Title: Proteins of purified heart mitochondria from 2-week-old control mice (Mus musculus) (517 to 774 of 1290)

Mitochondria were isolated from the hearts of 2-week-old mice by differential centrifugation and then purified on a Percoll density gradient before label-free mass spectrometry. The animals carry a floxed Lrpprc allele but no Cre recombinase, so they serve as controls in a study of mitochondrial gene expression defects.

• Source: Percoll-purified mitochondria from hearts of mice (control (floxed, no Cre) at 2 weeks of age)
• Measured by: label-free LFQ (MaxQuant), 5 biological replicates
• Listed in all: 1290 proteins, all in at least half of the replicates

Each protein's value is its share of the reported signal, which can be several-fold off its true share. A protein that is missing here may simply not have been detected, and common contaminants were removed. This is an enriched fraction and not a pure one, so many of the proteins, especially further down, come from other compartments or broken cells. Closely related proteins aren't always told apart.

Large ribosomal subunit protein eL6 (Rpl6): 100 ppm, annotated in: cytoplasm and cytosol; 3-oxoacyl-[acyl-carrier-protein] synthase, mitochondrial (Oxsm): 100 ppm, annotated in: mitochondrion; Mitochondrial fission 1 protein (Fis1): 100 ppm, annotated in: mitochondrion and peroxisome; Ubiquinol-cytochrome c reductase complex assembly factor 1 (Uqcc1): 100 ppm, annotated in: mitochondrion and cytoplasmic vesicle; Transmembrane protein 143 (Tmem143): 100 ppm, annotated in: membrane; High mobility group protein B1 (Hmgb1): 100 ppm, annotated in: nucleus and cytoplasm; Lipoyl synthase, mitochondrial (Lias): 100 ppm, annotated in: mitochondrion; Fibrillin-1 (Fbn1): 100 ppm, annotated in: secreted and extracellular space; Metaxin (Mtx1): 100 ppm; Small ribosomal subunit protein uS11m (Mrps11): 100 ppm, annotated in: mitochondrion; Reactive oxygen species modulator 1 (Romo1): 99 ppm, annotated in: mitochondrion; Large ribosomal subunit protein mL49 (Mrpl49): 99 ppm, annotated in: mitochondrion; Protein arginine methyltransferase NDUFAF7, mitochondrial (Ndufaf7): 98 ppm, annotated in: mitochondrion; Talin-1 (Tln1): 98 ppm, annotated in: cell projection and ruffle membrane; Troponin I, cardiac muscle (Tnni3): 97 ppm; Calsequestrin-2 (Casq2): 97 ppm, annotated in: sarcoplasmic reticulum lumen; Junction plakoglobin (Jup): 96 ppm, detected in 4 of 5, annotated in: cell junction and adherens junction.
Large ribosomal subunit protein mL54 (Mrpl54): 95 ppm, annotated in: mitochondrion; Threonine--tRNA ligase, mitochondrial (Tars2): 95 ppm, annotated in: mitochondrion; NADPH:adrenodoxin oxidoreductase, mitochondrial (Fdxr): 94 ppm, annotated in: mitochondrion; Calreticulin (Calr): 94 ppm, annotated in: endoplasmic reticulum and cytoplasm; COX assembly mitochondrial protein 2 homolog (Cmc2): 94 ppm, annotated in: mitochondrion; Mitochondrial potassium channel (Ccdc51): 94 ppm, annotated in: mitochondrion; Superoxide dismutase [Cu-Zn] (Sod1): 93 ppm, annotated in: cytoplasm and nucleus; Sarcalumenin (Srl): 93 ppm, annotated in: sarcoplasmic reticulum lumen and sarcoplasmic reticulum membrane; Transmembrane protein 11, mitochondrial (Tmem11): 93 ppm, annotated in: mitochondrion; Sulfite oxidase, mitochondrial (Suox): 92 ppm, annotated in: mitochondrion; Complex I assembly factor TIMMDC1, mitochondrial (Timmdc1): 91 ppm, annotated in: mitochondrion; Serine--tRNA ligase, mitochondrial (Sars2): 89 ppm, annotated in: mitochondrion; Mitochondrial fission factor (Mff): 88 ppm, annotated in: mitochondrion and peroxisome; Ras-related protein Rab-1A (Rab1a): 88 ppm, annotated in: Golgi and endoplasmic reticulum; Large ribosomal subunit protein uL11 (Rpl12): 88 ppm, annotated in: cytoplasm; Large ribosomal subunit protein eL20 (Rpl18a): 87 ppm, annotated in: cytoplasm; 5'-nucleotidase domain containing 2 (Nt5dc2): 87 ppm.
Large ribosomal subunit protein P2 (Rplp2): 86 ppm; Large ribosomal subunit protein uL2 (Rpl8): 86 ppm, annotated in: cytoplasm; Small ribosomal subunit protein bS1m (Mrps28): 86 ppm, annotated in: mitochondrion; Mitochondrial import inner membrane translocase subunit Tim29 (Timm29): 86 ppm, annotated in: mitochondrion; Surfeit locus protein 1 (Surf1): 85 ppm, annotated in: mitochondrion; Cytochrome b (Mt-Cyb): 85 ppm, annotated in: mitochondrion; Trimethyllysine dioxygenase, mitochondrial (Tmlhe): 85 ppm, annotated in: mitochondrion; Cytochrome b-c1 complex subunit 10 (Uqcr11): 84 ppm, annotated in: mitochondrion; Deoxyguanosine kinase, mitochondrial (Dguok): 84 ppm, annotated in: mitochondrion and cytoplasm; HIG1 domain family member 1A, mitochondrial (Higd1a): 84 ppm, annotated in: mitochondrion; Large ribosomal subunit protein mL55 (Mrpl55): 84 ppm, annotated in: mitochondrion; Growth hormone-inducible transmembrane protein (Ghitm): 83 ppm, annotated in: mitochondrion; Large ribosomal subunit protein eL15 (Rpl15): 83 ppm, annotated in: cytoplasm; A-kinase anchor protein 1, mitochondrial (Akap1): 83 ppm, annotated in: mitochondrion and endoplasmic reticulum; ATP-dependent zinc metalloprotease YME1L1 (Yme1l1): 83 ppm, annotated in: mitochondrion; Cytochrome c oxidase assembly factor 7 (Coa7): 83 ppm, annotated in: mitochondrion; Nondiscriminating glutamyl-tRNA synthetase EARS2, mitochondrial (Ears2): 83 ppm, annotated in: mitochondrion.
Synaptojanin-2-binding protein (Synj2bp): 83 ppm, annotated in: mitochondrion and cytoplasm; Moesin (Msn): 83 ppm, annotated in: cell membrane and cytoplasm; Triosephosphate isomerase (Tpi1): 82 ppm, annotated in: cytoplasm; Probable arginine--tRNA ligase, mitochondrial (Rars2): 82 ppm, annotated in: mitochondrion; Alpha-methylacyl-CoA racemase (Amacr): 82 ppm, annotated in: peroxisome and mitochondrion; AarF domain-containing protein kinase 1 (Adck1): 81 ppm, annotated in: mitochondrion; Peptidyl-prolyl cis-trans isomerase FKBP8 (Fkbp8): 81 ppm, annotated in: mitochondrion; Small ribosomal subunit protein uS12m (Mrps12): 81 ppm, annotated in: mitochondrion; Methionine--tRNA ligase, mitochondrial (Mars2): 81 ppm, annotated in: mitochondrion; Protein FAM136A (Fam136a): 81 ppm; Large ribosomal subunit protein eL18 (Rpl18): 80 ppm, annotated in: cytoplasm and cytosol; Translation factor Guf1, mitochondrial (Guf1): 80 ppm, annotated in: mitochondrion; Transitional endoplasmic reticulum ATPase (Vcp): 80 ppm, annotated in: cytoplasm and cytosol; Mitochondrial fission regulator 1-like (Mtfr1l): 80 ppm, annotated in: mitochondrion; Large ribosomal subunit protein mL66 (Mrps18a): 79 ppm, annotated in: mitochondrion; Small ribosomal subunit protein uS17m (Mrps17): 79 ppm, annotated in: mitochondrion; Large ribosomal subunit protein uL16 (Rpl10/Rpl10l): 79 ppm, annotated in: cytoplasm.
NADH dehydrogenase [ubiquinone] 1 alpha subcomplex assembly factor 3 (Ndufaf3): 79 ppm, annotated in: nucleus and mitochondrion; Omega-amidase NIT2 (Nit2): 79 ppm, annotated in: cytoplasm; Large ribosomal subunit protein uL18m (Mrpl18): 78 ppm, annotated in: mitochondrion; Large ribosomal subunit protein eL13 (Rpl13): 78 ppm, annotated in: cytoplasm; Distal membrane-arm assembly complex protein 1 (Dmac1): 77 ppm, detected in 4 of 5, annotated in: mitochondrion; Mitochondrial import inner membrane translocase subunit Tim8 B (Timm8b): 77 ppm, annotated in: mitochondrion; ATP-binding cassette sub-family B member 10, mitochondrial (Abcb10): 77 ppm, annotated in: mitochondrion; Protein MIX23 (Mix23): 77 ppm; Glutamyl-tRNA(Gln) amidotransferase subunit A, mitochondrial (Qrsl1): 77 ppm, annotated in: mitochondrion; Tubulin beta-5 chain (Tubb5): 76 ppm, annotated in: cytoplasm and cytoskeleton; Large ribosomal subunit protein uL1 (Rpl10a): 76 ppm, annotated in: cytoplasm; Peroxisomal multifunctional enzyme type 2 (Hsd17b4): 76 ppm, annotated in: peroxisome; Phosphatidylglycerophosphatase and protein-tyrosine phosphatase 1 (Ptpmt1): 75 ppm, annotated in: mitochondrion; Large ribosomal subunit protein uL22 (Rpl17): 75 ppm, annotated in: cytoplasm; Iron-sulfur cluster assembly 1 homolog, mitochondrial (Isca1): 74 ppm, annotated in: mitochondrion; Pyrroline-5-carboxylate reductase 2 (Pycr2): 74 ppm, annotated in: cytoplasm and mitochondrion; Collagen, type VI, alpha 3 (Col6a3): 73 ppm.
Small ribosomal subunit protein uS14m (Mrps14): 73 ppm, annotated in: mitochondrion; Large ribosomal subunit protein eL14 (Rpl14): 73 ppm, annotated in: cytoplasm; Kinesin-1 heavy chain (Kif5b): 73 ppm, annotated in: cytoplasm and cytoskeleton; Large ribosomal subunit protein eL28 (Rpl28): 73 ppm, annotated in: cytoplasm; Cysteine and glycine-rich protein 3 (Csrp3): 73 ppm, annotated in: nucleus and cytoplasm; Phosphoenolpyruvate carboxykinase [GTP], mitochondrial (Pck2): 73 ppm, annotated in: mitochondrion; Large ribosomal subunit protein uL24 (Rpl26): 72 ppm, annotated in: cytoplasm; Thymidylate kinase (Dtymk): 72 ppm; Creatine kinase M-type (Ckm): 72 ppm, annotated in: cytoplasm; Haloacid dehalogenase-like hydrolase domain-containing 5 (Hdhd5): 72 ppm; Small ribosomal subunit protein uS3m (Mrps24): 72 ppm, annotated in: mitochondrion; Retinol dehydrogenase 14 (Rdh14): 71 ppm; Acyl-CoA-binding protein (Dbi): 71 ppm, annotated in: endoplasmic reticulum and Golgi; Small ribosomal subunit protein bS21m (Mrps21): 71 ppm, annotated in: mitochondrion; Natriuretic peptides A (Nppa): 71 ppm, detected in 4 of 5, annotated in: secreted and perikaryon; Palmitoyl-protein thioesterase ABHD10, mitochondrial (Abhd10): 70 ppm, annotated in: mitochondrion; Mitochondrial peptide methionine sulfoxide reductase (Msra): 70 ppm, annotated in: mitochondrion and cytoplasm.
Lysophosphatidic acid phosphatase type 6 (Acp6): 70 ppm, annotated in: mitochondrion; Histidine--tRNA ligase, mitochondrial (Hars2): 70 ppm, annotated in: mitochondrion; Small ribosomal subunit protein uS10m (Mrps10): 69 ppm, annotated in: mitochondrion; Probable cysteine--tRNA ligase, mitochondrial (Cars2): 69 ppm, annotated in: mitochondrion; NLR family member X1 (Nlrx1): 69 ppm, annotated in: mitochondrion; [Pyruvate dehydrogenase (acetyl-transferring)] kinase isozyme 3, mitochondrial (Pdk3): 68 ppm, annotated in: mitochondrion; ATP synthase subunit s, mitochondrial (Dmac2l): 68 ppm, annotated in: mitochondrion; Proton-coupled zinc antiporter SLC30A9, mitochondrial (Slc30a9): 68 ppm, annotated in: mitochondrion and nucleus; Large ribosomal subunit protein uL10 (Rplp0): 67 ppm, annotated in: nucleus and cytoplasm; Cytoplasmic dynein 1 heavy chain 1 (Dync1h1): 67 ppm, annotated in: cytoplasm and cytoskeleton; Transmembrane protein 70, mitochondrial (Tmem70): 67 ppm, annotated in: mitochondrion; Phenylalanine--tRNA ligase, mitochondrial (Fars2): 65 ppm, annotated in: mitochondrion; Calnexin (Canx): 63 ppm, annotated in: endoplasmic reticulum and mitochondrion; Large ribosomal subunit protein mL63 (Mrpl57): 63 ppm, annotated in: mitochondrion; Transducin beta-like protein 2 (Tbl2): 63 ppm, detected in 4 of 5; Phospholipid hydroperoxide glutathione peroxidase GPX4 (Gpx4): 63 ppm, annotated in: mitochondrion and cytoplasm; Mitochondrial antiviral-signaling protein (Mavs): 62 ppm, annotated in: mitochondrion and peroxisome.
NAD-dependent protein deacetylase sirtuin-3 (Sirt3): 62 ppm, annotated in: mitochondrion and cytoplasm; Gap junction alpha-1 protein (Gja1): 62 ppm, annotated in: cell membrane and cell junction; Mitochondrial import receptor subunit TOM7 homolog (Tomm7): 62 ppm, annotated in: mitochondrion; Large ribosomal subunit protein eL32 (Rpl32): 61 ppm, annotated in: cytoplasm; Mitochondrial coenzyme A diphosphatase NUDT8 (Nudt8): 60 ppm, annotated in: mitochondrion; ATP-dependent 6-phosphofructokinase, muscle type (Pfkm): 60 ppm, annotated in: cytoplasm and cell projection; Pyruvate kinase PKM (Pkm): 60 ppm, annotated in: cytoplasm and nucleus; Dolichyl-diphosphooligosaccharide--protein glycosyltransferase subunit 2 (Rpn2): 59 ppm, annotated in: endoplasmic reticulum; Retinol dehydrogenase 13 (Rdh13): 59 ppm, annotated in: mitochondrion; Large ribosomal subunit protein uL23 (Rpl23a): 59 ppm, annotated in: cytoplasm and nucleus; Phosphoglycerate mutase 2 (Pgam2): 59 ppm; Transcription termination factor 2, mitochondrial (Mterf2): 59 ppm, annotated in: mitochondrion; Nicotinamide/nicotinic acid mononucleotide adenylyltransferase 3 (Nmnat3): 59 ppm, annotated in: mitochondrion; NADH-ubiquinone oxidoreductase chain 2 (mt-Nd2): 58 ppm, annotated in: mitochondrion; Filamin-A (Flna): 58 ppm, annotated in: cytoplasm and cell cortex; Valine--tRNA ligase, mitochondrial (Vars2): 58 ppm, annotated in: mitochondrion; Mitochondrial import inner membrane translocase subunit Tim23 (Timm23): 57 ppm, annotated in: mitochondrion.
Mitochondrial nicotinamide adenine dinucleotide transporter SLC25A51 (Slc25a51): 57 ppm, annotated in: mitochondrion; Protein disulfide-isomerase A6 (Pdia6): 57 ppm, annotated in: endoplasmic reticulum and cell membrane; Large ribosomal subunit protein uL14 (Rpl23): 56 ppm, annotated in: cytoplasm; DnaJ homolog subfamily C member 28 (Dnajc28): 56 ppm; Pyridoxal phosphate homeostasis protein (Plpbp): 56 ppm; L-threonine aldolase (Tha1): 56 ppm; Probable thioesterase PNKD (Pnkd): 56 ppm, annotated in: cell membrane and mitochondrion; Complex III assembly factor LYRM7 (Lyrm7): 56 ppm, annotated in: mitochondrion; Malate dehydrogenase, cytoplasmic (Mdh1): 55 ppm, annotated in: cytoplasm and cytosol; Golgin B1 (Golgb1): 55 ppm, detected in 4 of 5; Coiled-coil-helix-coiled-coil-helix domain containing 10 (Chchd10): 55 ppm; Dehydrogenase/reductase SDR family member 1 (Dhrs1): 55 ppm, annotated in: endoplasmic reticulum; Large ribosomal subunit protein bL33m (Mrpl33): 55 ppm, annotated in: mitochondrion; Catalase (Cat): 54 ppm, annotated in: peroxisome; Iron-sulfur cluster co-chaperone protein HscB (Hscb): 54 ppm, annotated in: cytoplasm and mitochondrion; Succinate dehydrogenase assembly factor 2, mitochondrial (Sdhaf2): 54 ppm, annotated in: mitochondrion; Protoporphyrinogen oxidase (Ppox): 54 ppm, annotated in: mitochondrion.
Mitochondrial outer membrane protein SLC25A46 (Slc25a46): 53 ppm, annotated in: mitochondrion; Protein phosphatase PTC7 homolog (Pptc7): 53 ppm, annotated in: mitochondrion; Dihydropyrimidinase-related protein 3 (Dpysl3): 53 ppm, annotated in: cytoplasm and cell projection; Ras-related protein Rab-2A (Rab2a/Rab2b): 53 ppm, annotated in: endoplasmic reticulum and melanosome; Alpha-crystallin B chain (Cryab): 53 ppm, annotated in: cytoplasm and cytosol; Serine protease HTRA2, mitochondrial (Htra2): 53 ppm, annotated in: mitochondrion; Transmembrane protein 160 (Tmem160): 53 ppm, annotated in: mitochondrion; Laminin subunit gamma-1 (Lamc1): 53 ppm, annotated in: secreted and extracellular space; Caveolae-associated protein 1 (Cavin1): 53 ppm, annotated in: membrane and caveola; Glycogen phosphorylase, muscle form (Pygm): 52 ppm; Mitochondrial intermembrane space import and assembly protein 40 (Chchd4): 52 ppm, annotated in: mitochondrion; Arginine-hydroxylase NDUFAF5, mitochondrial (Ndufaf5): 52 ppm, annotated in: mitochondrion; Microtubule-associated protein 4 (Map4): 51 ppm, annotated in: cytoplasm and cytoskeleton; Glutamyl-tRNA(Gln) amidotransferase subunit B, mitochondrial (Gatb): 51 ppm, annotated in: mitochondrion; Large ribosomal subunit protein bL32m (Mrpl32): 51 ppm, annotated in: mitochondrion; Pseudouridylate synthase TRUB2, mitochondrial (Trub2): 50 ppm, detected in 3 of 5, annotated in: mitochondrion; Ras-related protein Rab-11B (Rab11b/Rab11a): 50 ppm, annotated in: recycling endosome membrane and cytoplasmic vesicle.
Transcription elongation factor, mitochondrial (Tefm): 50 ppm, annotated in: mitochondrion; Mitochondrial tRNA-specific 2-thiouridylase 1 (Trmu): 50 ppm, annotated in: mitochondrion; Phosphatidate cytidylyltransferase, mitochondrial (Tamm41): 50 ppm, annotated in: mitochondrion; Leucine-rich repeat-containing protein 59 (Lrrc59): 49 ppm, annotated in: microsome membrane and endoplasmic reticulum; Calcium-independent phospholipase A2-gamma (Pnpla8): 49 ppm, annotated in: endoplasmic reticulum and mitochondrion; Large ribosomal subunit protein mL42 (Mrpl42): 49 ppm, annotated in: mitochondrion; Mitochondrial import inner membrane translocase subunit Tim21 (Timm21): 49 ppm, annotated in: mitochondrion; Large ribosomal subunit protein eL21 (Rpl21): 49 ppm, annotated in: cytoplasm and cytosol; Small ribosomal subunit protein uS2 (Rpsa): 49 ppm, annotated in: cell membrane and cytoplasm; FAD-dependent oxidoreductase domain-containing protein 1 (Foxred1): 49 ppm, annotated in: mitochondrion; A0A087WQH8: 49 ppm; Sodium/potassium-transporting ATPase subunit beta-1 (Atp1b1): 48 ppm, annotated in: cell membrane and apical cell membrane; Ankyrin repeat and EF-hand domain-containing protein 1 (Ankef1): 48 ppm, detected in 4 of 5; Protein SCO2 homolog, mitochondrial (Sco2): 48 ppm, annotated in: mitochondrion; Myosin light polypeptide 6 (Myl6): 48 ppm; 5-aminolevulinate synthase, non-specific, mitochondrial (Alas1): 48 ppm, annotated in: mitochondrion; tRNA methyltransferase 10 homolog C (Trmt10c): 48 ppm, annotated in: mitochondrion.
COX assembly mitochondrial protein homolog (Cmc1): 47 ppm, annotated in: mitochondrion; Hydroxyacylglutathione hydrolase, mitochondrial (Hagh): 47 ppm, annotated in: mitochondrion and cytoplasm; Large ribosomal subunit protein eL31 (Rpl31): 47 ppm, annotated in: cytoplasm; Mitochondrial import receptor subunit TOM20 homolog (Tomm20): 47 ppm, annotated in: mitochondrion; Large ribosomal subunit protein eL27 (Rpl27): 47 ppm, annotated in: cytoplasm and cytosol; Large ribosomal subunit protein uL13 (Rpl13a): 47 ppm, annotated in: cytoplasm; Large ribosomal subunit protein eL24 (Rpl24): 46 ppm, annotated in: cytoplasm; Large ribosomal subunit protein mL51 (Mrpl51): 46 ppm, annotated in: mitochondrion; Plectin (Plec): 46 ppm, annotated in: cytoplasm and cytoskeleton; Peroxiredoxin-1 (Prdx1): 46 ppm, annotated in: cytoplasm; Pterin-4-alpha-carbinolamine dehydratase 2 (Pcbd2): 46 ppm; Integrin beta-1 (Itgb1): 45 ppm, annotated in: cell membrane and cell projection; Vinculin (Vcl): 45 ppm, annotated in: cell membrane and cell junction; Carbonyl reductase [NADPH] 2 (Cbr2): 44 ppm, annotated in: mitochondrion; Chymase (Cma1): 44 ppm, annotated in: secreted and cytoplasmic granule; Cytochrome b5 type B (Cyb5b): 44 ppm, annotated in: mitochondrion; Small ribosomal subunit protein mS33 (Mrps33): 44 ppm, annotated in: mitochondrion.
Ubiquinone biosynthesis protein COQ4 homolog, mitochondrial (Coq4): 44 ppm, annotated in: mitochondrion; Protein-L-isoaspartate(D-aspartate) O-methyltransferase (Pcmt1): 44 ppm, annotated in: cytoplasm and cytosol; Protein FMC1 homolog (Fmc1): 44 ppm, annotated in: mitochondrion; Platelet glycoprotein 4 (Cd36): 44 ppm, annotated in: cell membrane and apical cell membrane; Ryanodine receptor 2 (Ryr2): 44 ppm, annotated in: sarcoplasmic reticulum membrane; Mitochondrial import inner membrane translocase subunit Tim10 B (Timm10b): 43 ppm, annotated in: mitochondrion; 14-3-3 protein zeta/delta (Ywhaz): 43 ppm, annotated in: cytoplasm and melanosome; Small ribosomal subunit protein bS18m (Mrps18c): 43 ppm, annotated in: mitochondrion; Diablo IAP-binding mitochondrial protein (Diablo): 43 ppm, annotated in: mitochondrion and cytoplasm; Glutamyl-tRNA(Gln) amidotransferase subunit C, mitochondrial (Gatc): 43 ppm, annotated in: mitochondrion; Armadillo repeat-containing protein 10 (Armc10): 43 ppm, annotated in: endoplasmic reticulum and mitochondrion; Ras-related protein Rab-10 (Rab10): 43 ppm, annotated in: cytoplasmic vesicle membrane and Golgi; Protein CEBPZOS (Cebpzos): 42 ppm, annotated in: mitochondrion; Aspartate--tRNA ligase, mitochondrial (Dars2): 42 ppm, annotated in: mitochondrion; Ras-related protein Rab-6A (Rab6a/Rab6b): 42 ppm, annotated in: Golgi and cytoplasmic vesicle; Receptor expression-enhancing protein (Reep5): 42 ppm; Ankyrin-2 (Ank2): 42 ppm, annotated in: cytoplasm and cytoskeleton.
HIG1 domain family member 2A (Higd2a): 42 ppm, annotated in: mitochondrion; Serotransferrin (Tf): 42 ppm, annotated in: secreted; Guanine nucleotide-binding protein G(I)/G(S)/G(T) subunit beta-2 (Gnb2): 42 ppm, annotated in: cytoplasm and perinuclear region; Mitochondrial dicarboxylate carrier (Slc25a10): 42 ppm, annotated in: mitochondrion; Protein O-mannosyl-transferase TMTC3 (Tmtc3): 41 ppm, detected in 3 of 5, annotated in: membrane and endoplasmic reticulum; L-lactate dehydrogenase B chain (Ldhb): 41 ppm, annotated in: cytoplasm and mitochondrion; m-AAA protease-interacting protein 1, mitochondrial (Maip1): 41 ppm, annotated in: mitochondrion; Glutaredoxin-2, mitochondrial (Glrx2): 41 ppm, annotated in: mitochondrion and nucleus; Kynurenine--oxoglutarate transaminase 3 (Kyat3): 41 ppm; Mitofusin-2 (Mfn2): 41 ppm, annotated in: mitochondrion; Mitochondrial import inner membrane translocase subunit Tim17-B (Timm17b): 41 ppm, annotated in: mitochondrion; Calumenin (Calu): 41 ppm, annotated in: endoplasmic reticulum and Golgi; Collagen alpha-1(XIV) chain (Col14a1): 41 ppm, annotated in: secreted and extracellular space; Calcium uniporter protein, mitochondrial (Mcu): 41 ppm, annotated in: mitochondrion; Armadillo repeat-containing protein 1 (Armc1): 40 ppm, annotated in: cytoplasm and mitochondrion; Quinone oxidoreductase-like protein 2 (Cryzl2): 40 ppm; Sarcosine dehydrogenase, mitochondrial (Sardh): 40 ppm, annotated in: mitochondrion.
Mitochondrial inner membrane protein Mpv17 (Mpv17): 40 ppm, annotated in: mitochondrion; Collagen alpha-1(VI) chain (Col6a1): 39 ppm, annotated in: secreted and extracellular space; Annexin A2 (Anxa2): 39 ppm, annotated in: secreted and extracellular space; Mitochondrial inner membrane m-AAA protease component AFG3L1 (Afg3l1): 39 ppm, annotated in: mitochondrion; Proline dehydrogenase 1, mitochondrial (Prodh): 39 ppm, annotated in: mitochondrion; EH domain-containing protein 4 (Ehd4): 38 ppm, annotated in: early endosome membrane and recycling endosome membrane; Mitochondrial import inner membrane translocase subunit Tim17-A (Timm17a): 38 ppm, annotated in: mitochondrion; Transmembrane protein 256 (Tmem256): 38 ppm, detected in 4 of 5, annotated in: membrane; Large ribosomal subunit protein bL34m (Mrpl34): 38 ppm, annotated in: mitochondrion; Mitochondrial adenyl nucleotide antiporter SLC25A24 (Slc25a24): 38 ppm, annotated in: mitochondrion; CCA tRNA nucleotidyltransferase 1, mitochondrial (Trnt1): 37 ppm, annotated in: mitochondrion and cytoplasm; Alpha-aminoadipic semialdehyde dehydrogenase (Aldh7a1): 37 ppm, annotated in: cytoplasm and cytosol; Sepiapterin reductase (Spr): 37 ppm, annotated in: cytoplasm; Sterol carrier protein 2 (Scp2): 36 ppm, annotated in: cytoplasm and peroxisome; ADP/ATP translocase 4 (Slc25a31): 36 ppm, annotated in: mitochondrion and membrane; Septin-7 (Septin7): 35 ppm, annotated in: cytoplasm and chromosome; FAST kinase domain-containing protein 2, mitochondrial (Fastkd2): 35 ppm, annotated in: mitochondrion.
Dolichyl-diphosphooligosaccharide--protein glycosyltransferase 48 kDa subunit (Ddost): 35 ppm, annotated in: endoplasmic reticulum; 4-trimethylaminobutyraldehyde dehydrogenase (Aldh9a1): 35 ppm, annotated in: cytoplasm and cytosol; Large ribosomal subunit protein eL29 (Rpl29): 35 ppm, annotated in: cytoplasm.